## Gallus gallus NUDT4 (Nudix hydrolase domain-containing protein) [F1P121]

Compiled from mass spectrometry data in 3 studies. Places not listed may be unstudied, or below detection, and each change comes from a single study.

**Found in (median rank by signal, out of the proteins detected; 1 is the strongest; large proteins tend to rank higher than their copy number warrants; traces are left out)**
• brain [no. 2500 of 6300 (1 study)]
• midbrain [no. 2700 of 5800 (1 study)]

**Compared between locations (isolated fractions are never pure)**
• Gallus gallus embryo cells; migrasomes (collagen) vs cell body: 1.6-fold lower (n=3)
• Gallus gallus embryo cells; migrasomes (trypsin) vs cell body: 1.8-fold lower (n=2)